# Protein composition of probiotic Escherichia coli A0 34/86 (EcO83) whole-cell lysate (rows 1–266 of 800)

Escherichia coli A0 34/86 (EcO83) is a probiotic strain given to newborns to help prevent hospital-acquired infections and diarrhoea. Bacteria were grown with shaking in brain heart infusion broth into stationary phase, then lysed, and the proteins were digested in-gel and measured by label-free mass spectrometry. Proteins were identified against the E. coli K-12 reference proteome, so strain-specific proteins that K-12 lacks would be missed.

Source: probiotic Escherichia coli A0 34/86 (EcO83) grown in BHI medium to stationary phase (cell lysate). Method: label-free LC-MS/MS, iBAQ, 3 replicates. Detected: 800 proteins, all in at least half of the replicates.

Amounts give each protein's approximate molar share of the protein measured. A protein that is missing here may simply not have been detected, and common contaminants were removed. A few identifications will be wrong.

symbol,abundance (%)
gapA,5.3
groES,5
eno,4.3
groEL,3.1
mdh,2.8
acpP,2.6
rplL,2.5
ahpC,2.2
tufB/tufA,2.2
dnaK,2
tsf,1.8
crr,1.4
hupB,1.3
nfsB,1.3
osmY,1.2
ompA,1.2
pgk,1.1
tpx,1
ptsH,1
sodB,0.96
atpA,0.86
ppa,0.81
rpsF,0.75
pgi,0.75
ridA,0.74
gldA,0.74
rpiA,0.7
tpiA,0.67
hemL,0.63
aceF,0.63
pykF,0.6
glyA,0.59
ldhA,0.59
nfuA,0.58
talB,0.58
hisC,0.57
gpmA,0.57
fliC,0.55
hupA,0.54
ftnA,0.54
adk,0.53
hns,0.51
degP,0.48
tktA,0.48
tig,0.47
borD,0.46
lpdA,0.46
dsbA,0.46
frr,0.46
pstS,0.45
atpD,0.44
wrbA,0.43
ackA,0.38
cysK,0.38
pabC,0.37
skp,0.37
pfkA,0.36
aspC,0.35
udp,0.34
eda,0.34
kbl,0.34
rpsI,0.33
glpQ,0.32
cspE,0.32
hslV,0.32
fklB,0.31
efp,0.31
rpoA,0.3
gor,0.3
fldA,0.3
atpE,0.29
rpsA,0.29
ygiW,0.29
modA,0.28
gltA,0.28
yjdM,0.28
mdaB,0.28
ihfB,0.28
lpp,0.27
cspC,0.27
accB,0.27
yggE,0.26
sodA,0.26
eco,0.26
slyB,0.26
rraA,0.26
gmhA,0.25
rpsO,0.25
fkpA,0.25
rplJ,0.24
grpE,0.24
ppiB,0.23
rpsG,0.23
glnH,0.22
gpmI,0.22
cadA,0.22
greA,0.21
iscU,0.21
tcyJ,0.21
mlaC,0.21
fusA,0.21
ygiN,0.2
grxD,0.2
maoP,0.2
tolB,0.2
fabD,0.2
purA,0.19
kdsA,0.19
trxA,0.18
deoB,0.18
luxS,0.18
mgtA,0.18
aceE,0.18
atpG,0.17
pnp,0.17
rplR,0.17
rplA,0.17
gltX,0.17
cspG,0.17
atpC,0.17
sucC,0.17
pgl,0.16
rpsR,0.16
dps,0.16
lpxA,0.16
metK,0.16
ahpF,0.16
ybgS,0.16
hslO,0.16
grcA,0.15
deoD,0.15
yfbU,0.14
fbaA,0.14
serS,0.14
dapD,0.14
ribA,0.14
ilvE,0.14
yajQ,0.14
ddlA,0.14
pyrI,0.13
ydfZ,0.13
hldD,0.13
serC,0.13
rplT,0.13
hchA,0.13
clpB,0.13
elbB,0.12
yegP,0.12
fucU,0.12
icd,0.12
ybgI,0.12
frdA,0.12
rpoZ,0.12
ybeL,0.11
ileS,0.11
rpsH,0.11
sucD,0.11
fabB,0.11
ihfA,0.11
rplI,0.11
bfr,0.11
glnA,0.11
zwf,0.11
yhfA,0.11
ubiK,0.1
ribE,0.1
grxC,0.1
bglA,0.1
dcd,0.1
rpe,0.1
hisD,0.099
pgm,0.099
fabA,0.098
frmA,0.097
cpoB,0.097
dapA,0.096
deoC,0.095
pfkB,0.095
fabF,0.094
ppnP,0.094
yqjD,0.093
surA,0.092
dut,0.092
osmC,0.092
cnoX,0.091
yhhW,0.091
lptA,0.091
nusA,0.09
artI,0.089
folD,0.089
zapB,0.089
rplF,0.087
yaeH,0.086
bolA,0.086
yggL,0.086
panD,0.085
ssb,0.083
dkgA,0.082
ycgM,0.081
ansB,0.08
ynfB,0.08
ybcJ,0.08
gadA,0.079
msrC,0.078
pyrC,0.078
hemB,0.078
pepQ,0.076
ptsI,0.076
rplM,0.076
nusB,0.075
proC,0.075
yggX,0.074
valS,0.072
gpt,0.072
proS,0.071
pyrH,0.07
trxB,0.07
panC,0.07
hinT,0.07
prfB,0.069
efeO,0.069
dksA,0.069
yajG,0.067
fabG,0.067
aspS,0.066
pyrF,0.066
pepT,0.063
slyD,0.063
asd,0.063
guaB,0.062
yggN,0.061
aroK,0.06
moaB,0.06
arcA,0.06
rpoC,0.059
hpt,0.059
frdB,0.059
aspA,0.059
ompW,0.059
poxB,0.057
pykA,0.057
qorA,0.056
ribC,0.056
fpr,0.056
cysS,0.055
gnd,0.055
yfcE,0.055
lysU,0.054
can,0.054
cdd,0.054
upp,0.054
glpK,0.054
mog,0.053
rpsJ,0.052
secB,0.052
potD,0.052
rpsT,0.052
hdhA,0.052
rpoB,0.051
ydgH,0.051
pepD,0.05
hisJ,0.05
rplU,0.048
dhaK,0.047
ribB,0.047
bamC,0.047

Glycolytic enzymes lead the list, including glyceraldehyde-3-phosphate dehydrogenase, enolase and phosphoglycerate kinase, together with the GroEL/GroES chaperonin, elongation factors Tu and Ts, and acyl carrier protein, as expected for a bacterial cytoplasm. Stress-response proteins such as AhpC, OsmY, Tpx and SodB are also prominent, which fits cells harvested in stationary phase. Flagellin is also detected, at about 0.55%.